# Putative metallo-beta-lactamase (PA14_00690), Pseudomonas aeruginosa

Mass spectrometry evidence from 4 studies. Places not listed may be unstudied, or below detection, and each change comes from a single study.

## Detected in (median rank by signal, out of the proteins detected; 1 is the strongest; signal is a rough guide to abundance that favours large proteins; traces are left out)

pellicle biofilm; no. 160 of 1800 (1 study)
cultured cells; no. 1500 of 3300 (2 studies, 1200 to 1900)

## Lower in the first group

Pseudomonas aeruginosa PA14 cells grown in metal-replete chemically defined medium | 10 µM calprotectin vs untreated | 3.2× (n=5)
Pseudomonas aeruginosa UCBPP-PA14 cells in MOPS minimal medium | nutrient-replete growth vs 48 h nitrogen starvation | 1.8× (n=4)
Pseudomonas aeruginosa PA14 liquid cultures | 10 h vs 1 h of growth | 1.7× (n=4)